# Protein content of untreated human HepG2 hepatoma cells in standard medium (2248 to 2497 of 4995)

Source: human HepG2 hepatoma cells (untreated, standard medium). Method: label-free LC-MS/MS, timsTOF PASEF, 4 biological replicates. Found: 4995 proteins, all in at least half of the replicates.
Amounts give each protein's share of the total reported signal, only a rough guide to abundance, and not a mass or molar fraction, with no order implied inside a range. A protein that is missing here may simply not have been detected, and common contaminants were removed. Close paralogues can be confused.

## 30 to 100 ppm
symbol	protein_name
AAR2	Protein AAR2 homolog
AASDHPPT	L-aminoadipate-semialdehyde dehydrogenase-phosphopantetheinyl transferase
ABHD11	sn-1-specific diacylglycerol lipase ABHD11
ABT1	Activator of basal transcription 1
ACOT9	Acyl-coenzyme A thioesterase 9, mitochondrial
ACSL1	Long-chain-fatty-acid--CoA ligase 1
ADPRS	ADP-ribosylhydrolase ARH3
AJUBA	LIM domain-containing protein ajuba
ALAD	Delta-aminolevulinic acid dehydratase
AMPD2	AMP deaminase 2
ANKHD1	Ankyrin repeat and KH domain-containing protein 1
ANO6	Anoctamin-6
APPL1	DCC-interacting protein 13-alpha
ARF6	ADP-ribosylation factor 6
ARHGEF1	Rho guanine nucleotide exchange factor 1
ARL3	ADP-ribosylation factor-like protein 3
ARL6IP5	PRA1 family protein 3
ARMC1	Armadillo repeat-containing protein 1
ARMC6	Armadillo repeat-containing protein 6
ATE1	Arginyl-tRNA--protein transferase 1
ATG5	Autophagy protein 5
ATG9A	Autophagy-related protein 9A
ATP2C1	Calcium-transporting ATPase type 2C member 1
ATP6V1H	V-type proton ATPase subunit H
ATXN2	Ataxin-2
BDH2	Dehydrogenase/reductase SDR family member 6
BOLA3	BolA-like protein 3
BUD31	Protein BUD31 homolog
C11orf54	Ester hydrolase C11orf54
C19orf25	UPF0449 protein C19orf25
C8orf82	UPF0598 protein C8orf82
CAMK1	Calcium/calmodulin-dependent protein kinase type 1
CBS	Cystathionine beta-synthase
CBX8	Chromobox protein homolog 8
CCDC12	Coiled-coil domain-containing protein 12
CD7	T-cell antigen CD7
CDC34	Ubiquitin-conjugating enzyme E2 R1
CDK11B	Cyclin-dependent kinase 11B
CDK5	Cyclin-dependent kinase 5
CDR2	Cerebellar degeneration-related protein 2
CIP2A	Protein CIP2A
CLINT1	Clathrin interactor 1
CLIP1	CAP-Gly domain-containing linker protein 1
CLPX	ATP-dependent clpX-like chaperone, mitochondrial
COBLL1	Cordon-bleu protein-like 1
COG3	Conserved oligomeric Golgi complex subunit 3
CRNKL1	Crooked neck-like protein 1
CRYL1	Lambda-crystallin homolog
CSTF1	Cleavage stimulation factor subunit 1
CTPS2	CTP synthase 2
CUL4A	Cullin-4A
CWC15	Spliceosome-associated protein CWC15 homolog
CWC27	Spliceosome-associated protein CWC27 homolog
DAP	Death-associated protein 1
DCP1A	mRNA-decapping enzyme 1A
DCTN3	Dynactin subunit 3
DCUN1D4	DCN1-like protein 4
DDX47	Probable ATP-dependent RNA helicase DDX47
DHRS11	Dehydrogenase/reductase SDR family member 11
DHX16	Pre-mRNA-splicing factor ATP-dependent RNA helicase DHX16
DHX30	ATP-dependent RNA helicase DHX30
DHX38	Pre-mRNA-splicing factor ATP-dependent RNA helicase PRP16
DIP2B	Disco-interacting protein 2 homolog B
DLGAP4	Disks large-associated protein 4
DNAJC10	DnaJ homolog subfamily C member 10
DNAJC2	DnaJ homolog subfamily C member 2
DTD1	D-aminoacyl-tRNA deacylase 1
EARS2	Nondiscriminating glutamyl-tRNA synthetase EARS2, mitochondrial
ECHDC1	Ethylmalonyl-CoA decarboxylase
EGLN1	Egl nine homolog 1
EIF1AX	Eukaryotic translation initiation factor 1A, X-chromosomal
ELOA	Elongin-A
ENAH	Protein enabled homolog
EPB41	Protein 4.1
ERAP1	Endoplasmic reticulum aminopeptidase 1
ERLIN1	Erlin-1
EXOC8	Exocyst complex component 8
FAM177A1	Protein FAM177A1
FAM8A1	Protein FAM8A1
FANCD2	Fanconi anemia group D2 protein
FASTKD2	FAST kinase domain-containing protein 2, mitochondrial
FERMT2	Fermitin family homolog 2
FLNC	Filamin-C
FMR1	Fragile X messenger ribonucleoprotein 1
FN3KRP	Ketosamine-3-kinase
FSIP2	Fibrous sheath-interacting protein 2
FTSJ1	tRNA (cytidine(32)/guanosine(34)-2'-O)-methyltransferase
GDI1	Rab GDP dissociation inhibitor alpha
GGT2P	Inactive glutathione hydrolase 2
GINS2	DNA replication complex GINS protein PSF2
GIPC1	PDZ domain-containing protein GIPC1
GNA13	Guanine nucleotide-binding protein subunit alpha-13
GOLGA2	Golgin subfamily A member 2
GOLGA3	Golgin subfamily A member 3
GOLGB1	Golgin subfamily B member 1
GOSR2	Golgi SNAP receptor complex member 2
GPX1	Glutathione peroxidase 1
GSTZ1	Maleylacetoacetate isomerase
GUF1	Translation factor GUF1, mitochondrial
HDAC1	Histone deacetylase 1
HERC2	E3 ubiquitin-protein ligase HERC2
HMGCL	Hydroxymethylglutaryl-CoA lyase, mitochondrial
HSD17B2	17-beta-hydroxysteroid dehydrogenase type 2
HSPA14	Heat shock 70 kDa protein 14
IL1RN	Interleukin-1 receptor antagonist protein
IMPA1	Inositol monophosphatase 1
INF2	Inverted formin-2
ISCU	Iron-sulfur cluster assembly enzyme ISCU
KANK2	KN motif and ankyrin repeat domain-containing protein 2
KGD4	Alpha-ketoglutarate dehydrogenase component 4
LAMA5	Laminin subunit alpha-5
LAMTOR1	Ragulator complex protein LAMTOR1
LIMA1	LIM domain and actin-binding protein 1
LIPA	Lysosomal acid lipase/cholesteryl ester hydrolase
LSM1	U6 snRNA-associated Sm-like protein LSm1
LSM7	U6 snRNA-associated Sm-like protein LSm7
MAD2L1	Mitotic spindle assembly checkpoint protein MAD2A
MAK16	Protein MAK16 homolog
MAN2A1	Alpha-mannosidase 2
MAP2K4	Dual specificity mitogen-activated protein kinase kinase 4
MAPK14	Mitogen-activated protein kinase 14
MAPK3	Mitogen-activated protein kinase 3
MCU	Calcium uniporter protein, mitochondrial
MFAP1	Microfibrillar-associated protein 1
MIA3	Transport and Golgi organization protein 1 homolog
MLST8	Target of rapamycin complex subunit LST8
MME	Neprilysin
MMGT1	ER membrane protein complex subunit 5
MPHOSPH10	U3 small nucleolar ribonucleoprotein protein MPP10
MRI1	Methylthioribose-1-phosphate isomerase
MRPL24	Large ribosomal subunit protein uL24m
MRPL27	Large ribosomal subunit protein bL27m
MRPL30	Large ribosomal subunit protein uL30m
MRPS2	Small ribosomal subunit protein uS2m
MTARC1	Mitochondrial amidoxime-reducing component 1
MYBBP1A	Myb-binding protein 1A
MYH7	Myosin-7
MYO1C	Unconventional myosin-Ic
MZT2A	Mitotic-spindle organizing protein 2A
MZT2B	Mitotic-spindle organizing protein 2B
NCAPG	Condensin complex subunit 3
NCBP2	Nuclear cap-binding protein subunit 2
NDUFB5	NADH dehydrogenase [ubiquinone] 1 beta subcomplex subunit 5, mitochondrial
NDUFB8	NADH dehydrogenase [ubiquinone] 1 beta subcomplex subunit 8, mitochondrial
NDUFS7	NADH dehydrogenase [ubiquinone] iron-sulfur protein 7, mitochondrial
NECAP2	Adaptin ear-binding coat-associated protein 2
NHEJ1	Non-homologous end-joining factor 1
NIPSNAP2	Protein NipSnap homolog 2
NPC1	NPC intracellular cholesterol transporter 1
NPTN	Neuroplastin
NUDT9	ADP-ribose pyrophosphatase, mitochondrial
NUFIP2	FMR1-interacting protein NUFIP2
NUP205	Nuclear pore complex protein Nup205
NUP37	Nucleoporin Nup37
NUP58	Nucleoporin p58/p45
OXSR1	Serine/threonine-protein kinase OSR1
PCBD2	Pterin-4-alpha-carbinolamine dehydratase 2
PDCD4	Programmed cell death protein 4
PDS5A	Sister chromatid cohesion protein PDS5 homolog A
PIP4K2B	Phosphatidylinositol 5-phosphate 4-kinase type-2 beta
PKLR	Pyruvate kinase PKLR
PKP2	Plakophilin-2
PKP3	Plakophilin-3
PLPBP	Pyridoxal phosphate homeostasis protein
PLXNB2	Plexin-B2
PMM1	Phosphomannomutase 1
POLRMT	DNA-directed RNA polymerase, mitochondrial
PPM1F	Protein phosphatase 1F
PPP1CC	Serine/threonine-protein phosphatase PP1-gamma catalytic subunit
PPP1R11	E3 ubiquitin-protein ligase PPP1R11
PPP4C	Serine/threonine-protein phosphatase 4 catalytic subunit
PPP6R3	Serine/threonine-protein phosphatase 6 regulatory subunit 3
PRRC2B	Protein PRRC2B
PTBP3	Polypyrimidine tract-binding protein 3
PTPN12	Tyrosine-protein phosphatase non-receptor type 12
PYM1	Partner of Y14 and mago
RAB1C	Putative Ras-related protein Rab-1C
RABGAP1	Rab GTPase-activating protein 1
RAD50	DNA repair protein RAD50
RAP1A	Ras-related protein Rap-1A
RBX1	E3 ubiquitin-protein ligase RBX1
RELA	Transcription factor p65
RETREG3	Reticulophagy regulator 3
RETSAT	All-trans-retinol 13,14-reductase
RFC5	Replication factor C subunit 5
RNMT	mRNA cap guanine-N(7) methyltransferase
RO60	RNA-binding protein RO60
RPP30	Ribonuclease P protein subunit p30
RPS27L	Ribosomal protein eS27-like
RRP1B	Ribosomal RNA processing protein 1 homolog B
RTF2	Replication termination factor 2
SAFB2	Scaffold attachment factor B2
SCAMP1	Secretory carrier-associated membrane protein 1
SEC61A2	Protein transport protein Sec61 subunit alpha isoform 2
SELENOI	Ethanolaminephosphotransferase 1
SH3BGRL	Adapter SH3BGRL
SLC25A3	Solute carrier family 25 member 3
SLC30A1	Proton-coupled zinc antiporter SLC30A1
SMNDC1	Survival of motor neuron-related-splicing factor 30
SOAT1	Sterol O-acyltransferase 1
SORT1	Sortilin
SOX9	Transcription factor SOX-9
SPAG1	Sperm-associated antigen 1
SPAG7	Sperm-associated antigen 7
SPCS2	Signal peptidase complex subunit 2
SQLE	Squalene monooxygenase
SREK1	Splicing regulatory glutamine/lysine-rich protein 1
SRPRA	Signal recognition particle receptor subunit alpha
STAM2	Signal transducing adapter molecule 2
STAMBP	STAM-binding protein
STK4	Serine/threonine-protein kinase 4
SUMF2	Inactive C-alpha-formylglycine-generating enzyme 2
SUMO1	Small ubiquitin-related modifier 1
SUPV3L1	ATP-dependent RNA helicase SUPV3L1, mitochondrial
TBCC	Tubulin-specific chaperone C
TERF2IP	Telomeric repeat-binding factor 2-interacting protein 1
TGM2	Protein-glutamine gamma-glutamyltransferase 2
THBS1	Thrombospondin-1
TIPRL	TIP41-like protein
TMEM205	Transmembrane protein 205
TMPO	Lamina-associated polypeptide 2, isoforms beta/gamma
TOR1A	Torsin-1A
TRIM24	Transcription intermediary factor 1-alpha
TRNT1	CCA tRNA nucleotidyltransferase 1, mitochondrial
UBE2C	Ubiquitin-conjugating enzyme E2 C
UBE2G2	Ubiquitin-conjugating enzyme E2 G2
UBL4A	Ubiquitin-like protein 4A
UBLCP1	Ubiquitin-like domain-containing CTD phosphatase 1
UBQLN1	Ubiquilin-1
UBR4	E3 ubiquitin-protein ligase UBR4
UBXN7	UBX domain-containing protein 7
UCK2	Uridine-cytidine kinase 2
UFL1	E3 UFM1-protein ligase 1
UNC45A	Protein unc-45 homolog A
UTP15	U3 small nucleolar RNA-associated protein 15 homolog
UTP18	U3 small nucleolar RNA-associated protein 18 homolog
VARS2	Valine--tRNA ligase, mitochondrial
VPS13D	Intermembrane lipid transfer protein VPS13D
VPS4A	Vacuolar protein sorting-associated protein 4A
WASF2	Actin-binding protein WASF2
WDHD1	WD repeat and HMG-box DNA-binding protein 1
WDR18	WD repeat-containing protein 18
WDR4	tRNA (guanine-N(7)-)-methyltransferase non-catalytic subunit WDR4
WDR43	WD repeat-containing protein 43
WFS1	Wolframin
WTAP	Pre-mRNA-splicing regulator WTAP
XRCC1	DNA repair protein XRCC1
YKT6	Synaptobrevin homolog YKT6
ZNF207	BUB3-interacting and GLEBS motif-containing protein ZNF207
ZNF787	Zinc finger protein 787